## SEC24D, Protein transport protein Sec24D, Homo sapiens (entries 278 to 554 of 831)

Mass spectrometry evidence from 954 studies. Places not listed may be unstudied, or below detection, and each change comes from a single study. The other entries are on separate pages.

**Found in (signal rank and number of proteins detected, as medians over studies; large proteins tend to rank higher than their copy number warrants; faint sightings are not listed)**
- HK-2 cells (Homo sapiens with Severe acute respiratory syndrome coronavirus 2) [no. 1700 of 4300 (1 study)]
- myotubes [no. 1300 of 2500 (3 studies, 700 to 1800)]
- LPS141 cells [no. 2100 of 6600 (1 study)]
- SK-N-SH cells (Homo sapiens with Severe acute respiratory syndrome coronavirus 2) [no. 1800 of 4600 (1 study)]
- SIG-M5 cells [no. 2000 of 5800 (1 study)]
- LNCaP cells [no. 2100 of 6300 (5 studies, 940 to 2800)]
- pheochromocytoma cells [no. 1600 of 3600 (1 study)]
- Huh1 cells [no. 2000 of 5900 (2 studies, 1400 to 2700)]
- MV4-11 cells [no. 2200 of 6700 (5 studies, 1800 to 2600)]
- NCI-H838 cells [no. 1500 of 3100 (1 study)]
- granulosa cells [no. 1700 of 4000 (4 studies, 1200 to 1800)]
- BT-474 cells [no. 2000 of 5800 (4 studies, 900 to 2300)]
- prostate cancer organoids [no. 2200 of 7100 (1 study)]
- placenta [no. 1100 of 1600 (1 study)]
- PSN1 cells [no. 2500 of 8900 (1 study)]
- sperm [no. 2200 of 6800 (2 studies, 1800 to 2600)]
- stem cell-derived cardiomyocyte aggregates [no. 1700 of 4000 (1 study)]
- SK-N-SH cells (Homo sapiens with Japanese encephalitis virus) [no. 1500 of 3200 (1 study)]
- thoracic aorta [no. 2200 of 6800 (1 study)]
- colon [no. 1800 of 4400 (6 studies, 530 to 2700)]
- hCMEC/D3 cells [no. 2000 of 5500 (2 studies, 1700 to 2200)]
- podocytes [no. 1400 of 2700 (2 studies, 1300 to 1400)]
- BxPC-3 cells [no. 1600 of 3400 (2 studies, 1500 to 1600)]
- TT cells [no. 2400 of 8100 (1 study)]
- Huh-7 Lunet cells [no. 1400 of 2700 (1 study)]
- peripheral blood leukocytes [no. 1700 of 4100 (1 study)]
- NT2-D1 cells [no. 1900 of 4800 (1 study)]
- NBL-S cells [no. 1700 of 3900 (1 study)]
- tumor pericytes [no. 2000 of 5600 (1 study)]
- WPMY-1 cells [no. 1500 of 3100 (1 study)]
- paraganglioma [no. 1600 of 3500 (1 study)]
- astrocytes (Homo sapiens with Human immunodeficiency virus 1 with Severe acute respiratory syndrome coronavirus 2) [no. 2000 of 5600 (1 study)]
- BT-20 cells [no. 2100 of 6000 (2 studies, 2100 to 2200)]
- CD34+ hematopoietic stem/progenitor cells [no. 2300 of 7000 (1 study)]
- C3A cells [no. 1600 of 3400 (1 study)]
- SK-N-SH cells (Homo sapiens with West Nile virus) [no. 1600 of 3200 (1 study)]
- macrophages [no. 1700 of 3600 (2 studies, 1600 to 1700)]
- epithelial cells [no. 1500 of 2900 (1 study)]
- EOL-1 cells [no. 2100 of 5900 (1 study)]
- HMEC-1 cells [no. 1600 of 3300 (1 study)]
- SD-1 cells [no. 2100 of 5700 (1 study)]
- T47D cells [no. 2100 of 5600 (5 studies, 1600 to 4100)]
- Ishikawa cells [no. 2000 of 5400 (2 studies, 1600 to 2500)]
- iPSC-derived cardiomyocyte differentiation culture [no. 1800 of 4400 (1 study)]
- gingival crevicular fluid (Homo sapiens with microbial community) [no. 1400 of 2500 (1 study)]
- cultured cancer cells [no. 2500 of 8300 (1 study)]
- AML blasts [no. 2100 of 5800 (2 studies, 790 to 3400)]
- RC-K8 cells [no. 2500 of 7800 (1 study)]
- pluripotent stem cells [no. 2100 of 5600 (1 study)]
- MCF10A cells [no. 2300 of 6800 (6 studies, 1600 to 2900)]
- RPMI-8226 cells [no. 2200 of 6200 (2 studies, 1800 to 2600)]
- bladder cancer cell lines [no. 2000 of 4900 (1 study)]
- differentiated neural progenitor cells [no. 2200 of 5900 (1 study)]
- HBEC3-KT cells [no. 1900 of 4600 (1 study)]
- OCI cells [no. 1500 of 2900 (1 study)]
- SKM-1 cells [no. 2200 of 6000 (1 study)]
- DKFZ-BT40 cells [no. 2100 of 5600 (1 study)]
- OCI-AML5 cells [no. 2200 of 5900 (1 study)]
- OCI-AML2 cells [no. 2100 of 5200 (2 studies, 1700 to 2400)]
- placental villi (Homo sapiens with Zika virus) [no. 1600 of 3200 (1 study)]
- RPTEC/TERT1 cells [no. 1700 of 3300 (2 studies, 1500 to 1800)]
- colon mucosa [no. 1800 of 3700 (4 studies, 1100 to 1900)]
- NCI-H1975 cells [no. 2100 of 5500 (2 studies, 1800 to 2500)]
- intestine [no. 1300 of 2200 (1 study)]
- LX-2 cells [no. 2500 of 7300 (2 studies, 2200 to 2800)]
- BE(2)-C cells [no. 2100 of 5400 (2 studies, 1900 to 2400)]
- teratoma [no. 1700 of 3400 (1 study)]
- THP-1 cells (Homo sapiens with Mycobacterium marinum) [no. 1600 of 3100 (1 study)]
- keratinocytes [no. 1800 of 4000 (5 studies, 1300 to 2300)]
- metastatic tumor [no. 1300 of 2100 (1 study)]
- IGROV1 cells [no. 2100 of 5200 (1 study)]
- induced hepatocytes [no. 2200 of 5900 (1 study)]
- HSMM-C3 cells [no. 1900 of 4100 (1 study)]
- colon goblet cells [no. 2400 of 6800 (1 study)]
- GAMG cells [no. 2500 of 7000 (2 studies, 2200 to 2700)]
- Caco-2 cells [no. 2100 of 5200 (5 studies, 1400 to 3300)]
- medulloblastoma [no. 2600 of 7700 (2 studies, 1800 to 3400)]
- H9 embryonic stem cells [no. 2000 of 4600 (1 study)]
- honeycomb cyst airway [no. 1800 of 3500 (1 study)]
- bone marrow [no. 1800 of 3800 (2 studies, 1300 to 2400)]
- SET-2 cells [no. 2300 of 5900 (1 study)]
- SU.86.86 cells [no. 2700 of 7900 (1 study)]
- microglia [no. 2600 of 7200 (1 study)]
- AsPC-1 cells [no. 2500 of 6700 (1 study)]
- A549 cells (Homo sapiens with Severe acute respiratory syndrome coronavirus 2) [no. 2200 of 5500 (2 studies, 2000 to 2500)]
- NUGC cells [no. 1400 of 2200 (1 study)]
- SCaBER cells [no. 2200 of 5400 (1 study)]
- iPSC-derived cardiomyocytes [no. 2400 of 6400 (4 studies, 1100 to 3200)]
- SK-BR-3 cells [no. 2300 of 5600 (3 studies, 940 to 3000)]
- NB4 cells [no. 2100 of 4900 (2 studies, 2100 to 2200)]
- NCI-H2030 cells [no. 2300 of 5600 (2 studies, 1600 to 2900)]
- breast [no. 2500 of 6600 (2 studies, 1800 to 3100)]
- enteroids [no. 2400 of 6300 (1 study)]
- SKOV3-IP1 cells [no. 2400 of 6300 (1 study)]
- MNT-1 cells [no. 2300 of 5800 (2 studies, 2100 to 2500)]
- placental villi [no. 1700 of 3200 (1 study)]
- Ewing sarcoma cells [no. 2600 of 7300 (1 study)]
- brain organoids (Homo sapiens with Oropouche virus) [no. 2200 of 5200 (1 study)]
- U2OS cells [no. 2500 of 6700 (11 studies, middle half 1900 to 3100)]
- CD4+ CAR-T cells [no. 2200 of 5100 (1 study)]
- PLB-985 cells [no. 2400 of 5900 (1 study)]
- breast tumor [no. 2000 of 4400 (6 studies, 1200 to 3000)]
- KBM-7 cells [no. 2700 of 7500 (1 study)]
- stem cell-derived cerebral organoids [no. 2300 of 5600 (1 study)]
- trophectoderm-like cells [no. 2900 of 8600 (1 study)]
- KG-1a cells [no. 2400 of 6000 (1 study)]
- carotid atherosclerotic plaque [no. 2100 of 4400 (1 study)]
- dermal microvascular endothelial cells [no. 2600 of 6700 (2 studies, 1200 to 3900)]
- mammary xenograft tumor (Homo sapiens with Mus musculus) [no. 2800 of 8100 (1 study)]
- PC-3 and PC-3M cells [no. 1600 of 2600 (1 study)]
- neuroepithelial stem cells [no. 1800 of 3200 (1 study)]
- OVCAR-8 cells [no. 2500 of 6300 (2 studies, 2100 to 2900)]
- KM12SM cells [no. 2600 of 6700 (1 study)]
- melanoma [no. 2700 of 7400 (2 studies)]
- spleen [no. 1800 of 3200 (1 study)]
- HCT116 cells [no. 2500 of 6300 (23 studies, middle half 2300 to 3000)]
- peripheral blood mononuclear cells [no. 2500 of 6100 (4 studies, 1700 to 4400)]
- WaGa cells (Homo sapiens with Merkel cell polyomavirus) [no. 2100 of 4200 (1 study)]
- ECRF24 cells [no. 1800 of 3300 (1 study)]
- KM12C cells [no. 2600 of 6800 (1 study)]
- cerebral organoids [no. 2600 of 6500 (6 studies, 900 to 4300)]
- prostate [no. 1600 of 2500 (3 studies, 1400 to 1700)]
- carotid artery [no. 1500 of 2200 (1 study)]
- T cells [no. 2200 of 4400 (3 studies, 1700 to 3100)]
- PC-3 cells [no. 2600 of 6400 (9 studies, middle half 1800 to 3000)]
- hepatic progenitor cells [no. 1900 of 3400 (1 study)]
- endometrium [no. 2000 of 4000 (1 study)]
- A549 cells (Homo sapiens with Simian adenovirus Y25 with Severe acute respiratory syndrome coronavirus 2) [no. 2600 of 6400 (1 study)]
- transplanted colon organoids [no. 2200 of 4700 (1 study)]
- cardiac microtissue [no. 1900 of 3300 (1 study)]
- OVSAHO cells [no. 2300 of 5000 (1 study)]
- HaCaT cells [no. 3000 of 8400 (3 studies, 2600 to 3600)]
- CD8+ T cells [no. 1800 of 2900 (1 study)]
- VL-17A cells [no. 2600 of 6100 (1 study)]
- SEM cells [no. 3000 of 8100 (1 study)]
- SK-N-SH cells [no. 1900 of 3300 (1 study)]
- iPSC-derived astrocytes [no. 2700 of 6800 (4 studies, 930 to 3600)]
- OV81.2 cells [no. 2800 of 7200 (1 study)]
- ES-2 cells [no. 2300 of 4800 (1 study)]
- LS1034 cells [no. 2900 of 7900 (1 study)]
- OCI-Ly1 cells [no. 3000 of 7900 (1 study)]
- H1299 cells [no. 2600 of 5900 (2 studies, 1500 to 3600)]
- tonsil [no. 2300 of 5000 (1 study)]
- PNT1A cells [no. 2400 of 5300 (1 study)]
- AMO-1 cells [no. 2400 of 5300 (1 study)]
- HCT-15 cells [no. 2400 of 5400 (1 study)]
- HEL92.1.7 cells [no. 2500 of 5800 (1 study)]
- HT-1080 cells [no. 3000 of 8200 (3 studies, 1900 to 3500)]
- SK-N-BE(2)-C cells [no. 2300 of 4700 (1 study)]
- skin [no. 2000 of 3700 (7 studies, 1300 to 3300)]
- RMG-1 cells [no. 1700 of 2500 (1 study)]
- iPSC-derived midbrain dopaminergic neurons [no. 2800 of 6800 (2 studies, 780 to 4800)]
- visceral adipose tissue [no. 1700 of 2500 (1 study)]
- A549 cells [no. 2800 of 6900 (21 studies, middle half 2400 to 3400)]
- AGS cells [no. 2500 of 5300 (3 studies, 2400 to 3300)]
- A375 cells [no. 2700 of 6100 (9 studies, middle half 2300 to 3200)]
- PANC-1 cells [no. 3000 of 7800 (3 studies, 2500 to 4000)]
- Kasumi-1 cells [no. 2400 of 5000 (2 studies, 2400 to 2500)]
- KM12L4a cells [no. 2600 of 5600 (1 study)]
- diffuse intrinsic pontine glioma cells [no. 2100 of 3800 (1 study)]
- intestinal epithelial cell monolayers [no. 2500 of 5500 (1 study)]
- testis [no. 2600 of 5700 (1 study)]
- platelets [no. 2000 of 3500 (3 studies, 1700 to 2800)]
- iPSC-derived neurons [no. 3000 of 7500 (4 studies, 1500 to 5700)]
- A2780 cells [no. 2900 of 7300 (3 studies, 2400 to 4900)]
- glioblastoma stem cells [no. 2000 of 3400 (1 study)]
- left ventricle [no. 2700 of 6200 (3 studies, 1200 to 3900)]
- induced neurons [no. 2600 of 5900 (3 studies, 2200 to 4500)]
- iPSC-derived midbrain progenitor cells [no. 2800 of 6700 (1 study)]
- Burkitt lymphoma tumor [no. 2400 of 4900 (1 study)]
- SiHa cells (Homo sapiens with Human papillomavirus type 16) [no. 2200 of 3900 (1 study)]
- Huh7 cells (Homo sapiens with Severe acute respiratory syndrome coronavirus 2) [no. 2700 of 5900 (2 studies, 2200 to 3100)]
- iPSC-derived cardiac cells [no. 2900 of 6800 (1 study)]
- urinary bladder [no. 2400 of 4600 (1 study)]
- UPMM3 cells [no. 2000 of 3200 (1 study)]
- MelJuSo cells [no. 2800 of 6700 (1 study)]
- LOUCY cells [no. 2100 of 3600 (1 study)]
- IMR-32 cells [no. 2000 of 3200 (1 study)]
- K562 cells [no. 2900 of 7000 (13 studies, middle half 2400 to 3300)]
- lung adenocarcinoma cells [no. 3000 of 7100 (2 studies, 2900 to 3000)]
- CD8+ CAR-T cells [no. 2800 of 6400 (1 study)]
- monocytes [no. 2000 of 3400 (2 studies, 1900 to 2200)]
- HSB-2 cells [no. 2000 of 3300 (1 study)]
- Caki-1 cells [no. 1900 of 2800 (2 studies, 1500 to 2200)]
- oral squamous cell carcinoma [no. 2400 of 4600 (1 study)]
- HEK293T cells [no. 2800 of 6400 (26 studies, middle half 2300 to 3600)]
- JeKo-1 cells [no. 2600 of 5500 (1 study)]
- monocytes (Homo sapiens with Zika virus) [no. 1900 of 2800 (1 study)]
- Merkel cell carcinoma xenograft tumor (Homo sapiens with Mus musculus) [no. 3700 of 11000 (1 study)]
- MOLT-16 cells [no. 2100 of 3400 (1 study)]
- femoral artery [no. 2100 of 3600 (1 study)]
- ME-1 cells [no. 2700 of 5800 (1 study)]
- U251 cells [no. 2900 of 6600 (2 studies, 2000 to 3800)]
- heart left ventricle [no. 2900 of 6800 (2 studies, 2800 to 3100)]
- patient-derived tumoroids [no. 2900 of 6600 (1 study)]
- ABC-1 cells [no. 2100 of 3300 (1 study)]
- kidney organoids [no. 2200 of 3800 (2 studies, 2200 to 2300)]
- MOLT-4 cells [no. 2700 of 5600 (2 studies, 2300 to 3100)]
- Hs 766T cells [no. 1900 of 2700 (1 study)]
- H4 neuroglioma cells [no. 2100 of 3500 (1 study)]
- Caco-2 cells (Homo sapiens with Severe acute respiratory syndrome coronavirus 2) [no. 2900 of 6300 (2 studies, 2600 to 3100)]
- cardiac organoids [no. 2900 of 6600 (1 study)]
- colon cancer cells [no. 2900 of 6100 (1 study)]
- SK-MEL-147 cells [no. 3300 of 8000 (1 study)]
- LNCaP AI cells [no. 3000 of 6700 (1 study)]
- limbal epithelial stem cells [no. 2400 of 4100 (1 study)]
- A375R cells [no. 2800 of 5600 (1 study)]
- RH36 cells [no. 2400 of 4300 (1 study)]
- A549 cells (Homo sapiens with Influenza A virus) [no. 3100 of 7100 (4 studies, 2400 to 3700)]
- hepatocyte-like cells [no. 2100 of 3300 (1 study)]
- iPSC-derived dopaminergic neurons [no. 3500 of 8800 (1 study)]
- neutrophils [no. 2000 of 3000 (3 studies, 1400 to 2800)]
- AML cells [no. 2900 of 6000 (3 studies, 1600 to 3600)]
- prostate cancer cells [no. 3400 of 8400 (2 studies, 2900 to 4000)]
- LS174T cells [no. 2900 of 6000 (1 study)]
- RS4;11 cells [no. 2900 of 5800 (1 study)]
- medulloblastoma tumor [no. 3400 of 8300 (1 study)]
- occipital artery [no. 2400 of 4200 (1 study)]
- Jurkat cells [no. 3100 of 6700 (12 studies, middle half 2600 to 3300)]
- A549-ACE2 cells (Homo sapiens with Severe acute respiratory syndrome-related coronavirus) [no. 2900 of 5700 (1 study)]
- OE19 cells [no. 2200 of 3200 (1 study)]
- OE33 cells [no. 2600 of 4600 (2 studies, 2300 to 2900)]
- HaCaT cells (Homo sapiens with Human alphaherpesvirus 1) [no. 2900 of 5800 (1 study)]
- jejunal enteroids [no. 3200 of 6700 (1 study)]
- neural stem cells [no. 3500 of 8400 (2 studies, 3000 to 4100)]
- MIA PaCa-2 cells [no. 3200 of 7000 (3 studies, 2800 to 4800)]
- Calu-3 cells (Homo sapiens with Severe acute respiratory syndrome coronavirus 2) [no. 3300 of 7400 (4 studies, 2400 to 5000)]
- tumor-associated macrophages [no. 2600 of 4700 (2 studies, 1400 to 3900)]
- colorectal adenoma [no. 2800 of 5200 (2 studies, 2300 to 3300)]
- N/TERT-1 keratinocytes [no. 3200 of 6900 (1 study)]
- cancer cell lines [no. 3200 of 6900 (2 studies, 2200 to 4300)]
- HLE-B3 cells [no. 2700 of 4600 (1 study)]
- activated CD4+ T cells [no. 2300 of 3400 (1 study)]
- A549-hACE2 cells [no. 3200 of 6700 (1 study)]
- acute myeloid leukemia cells [no. 2600 of 4300 (1 study)]
- GSC456 glioblastoma stem cells [no. 3300 of 7000 (1 study)]
- RCC4 cells [no. 3100 of 6300 (1 study)]
- DU145 cells [no. 3100 of 6200 (2 studies, 2900 to 3300)]
- PEER cells [no. 2300 of 3400 (1 study)]
- A549 cells (Homo sapiens with Influenza B virus) [no. 2900 of 5300 (1 study)]
- A549-hACE2 cells (Homo sapiens with Severe acute respiratory syndrome coronavirus 2) [no. 3300 of 6700 (1 study)]
- rectal cancer [no. 2500 of 4000 (1 study)]
- B cells [no. 2800 of 4900 (2 studies, 1500 to 4100)]
- A431 cells [no. 3600 of 7900 (3 studies, 2700 to 4600)]
- MD55A3 cells [no. 3500 of 7700 (1 study)]
- bronchoalveolar lavage fluid [no. 2700 of 4600 (1 study)]
- A549-ACE2 cells [no. 3000 of 5700 (3 studies, 2500 to 3200)]
- A549-ACE2 cells (Homo sapiens with Severe acute respiratory syndrome coronavirus 2) [no. 3100 of 5700 (3 studies, 2500 to 3100)]
- blood neutrophils [no. 2700 of 4500 (3 studies, 2600 to 2800)]
- HEK293T cells (Homo sapiens with Severe acute respiratory syndrome coronavirus 2) [no. 2900 of 5200 (1 study)]
- BLM cells [no. 3600 of 7700 (1 study)]
- T2 cells [no. 2800 of 4700 (1 study)]
- 143B cells [no. 2800 of 4500 (1 study)]
- KM12 cells [no. 3100 of 5500 (2 studies, 2000 to 4100)]
- iPSC-derived retinal pigment epithelium [no. 3600 of 7600 (1 study)]
- peripheral blood leukemia cells [no. 3100 of 5600 (3 studies, 3100 to 3400)]
- pelvis bone marrow [no. 3100 of 5500 (1 study)]
- iPSC-derived cortical neurons [no. 3100 of 5500 (2 studies, 2700 to 3500)]
- skull [no. 3000 of 5100 (1 study)]
- bile duct [no. 2900 of 4600 (1 study)]
- OVCAR-3 cells [no. 3900 of 8700 (2 studies, 2800 to 5100)]
- nasal epithelium ALI culture [no. 2800 of 4300 (1 study)]
- HEK293 cells [no. 3600 of 7100 (26 studies, middle half 2800 to 4400)]
- memory T cells [no. 3200 of 5500 (1 study)]
- nasal epithelium ALI culture (Homo sapiens with Severe acute respiratory syndrome coronavirus 2) [no. 2800 of 4300 (1 study)]
- EBC-1 cells [no. 3600 of 7100 (1 study)]
- Ewing sarcoma xenograft tumors (Homo sapiens with Mus musculus) [no. 3200 of 5600 (1 study)]
- left atrium [no. 3100 of 5300 (1 study)]
- naive pluripotent stem cells [no. 2800 of 4300 (1 study)]
- HUVEC-CS cells [no. 3300 of 5900 (1 study)]
- JHOC-5 cells [no. 3600 of 6900 (2 studies, 3300 to 3900)]
- HCC1937 cells [no. 2800 of 4100 (1 study)]
- 22Rv1 cells [no. 3300 of 5600 (6 studies, 2700 to 4100)]
- kidney tubulointerstitium [no. 3600 of 6800 (1 study)]
- leukemic stem/progenitor cells [no. 3900 of 7800 (1 study)]
- MEG-01 cells [no. 3800 of 7300 (2 studies, 3200 to 4400)]
- MEL202 R625G-DEG cells [no. 4000 of 7900 (1 study)]